**Chlamydomonas reinhardtii CHLRE_06g264350v5 Uncharacterized protein**

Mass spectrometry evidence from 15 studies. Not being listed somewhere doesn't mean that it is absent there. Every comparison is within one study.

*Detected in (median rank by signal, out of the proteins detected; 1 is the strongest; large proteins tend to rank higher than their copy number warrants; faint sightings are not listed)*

- cultured cells — #470 of 2600 (12 studies, middle half 320 to 600)

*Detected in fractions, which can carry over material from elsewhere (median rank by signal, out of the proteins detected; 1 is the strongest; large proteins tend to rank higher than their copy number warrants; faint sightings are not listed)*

- culture medium — #66 of 450 (1 study)
- cultured cells, thylakoids — #610 of 2200 (1 study)

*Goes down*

- Chlamydomonas reinhardtii CC-4349 cells grown photoautotrophically | very low CO2 (24 h) vs high CO2, in wild type | 1.6x (n=6)

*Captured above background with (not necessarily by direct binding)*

- anti-HA pull-downs of plastid ribosomes (uL5c-HA) from Chlamydomonas reinhardtii CC-1690 cells vs anti-HA pull-downs from Chlamydomonas reinhardtii CC-1690 cells without HA-tagged protein | uL5c-HA pull-down vs untagged control, both at 25 °C | 67x (n=3)
- anti-HA pull-downs of plastid ribosomes (uL5c-HA) from Chlamydomonas reinhardtii CC-1690 cells vs anti-HA pull-downs from Chlamydomonas reinhardtii CC-1690 cells without HA-tagged protein | uL5c-HA pull-down vs untagged control, both after 15 min at 40 °C | 8.9x (n=3)
- anti-HA pull-downs of plastid ribosomes (uL5c-HA) from Chlamydomonas reinhardtii CC-1690 cells vs anti-HA pull-downs from Chlamydomonas reinhardtii CC-1690 cells without HA-tagged protein | uL5c-HA pull-down vs untagged control, both after 180 min at 40 °C | 30x (n=3)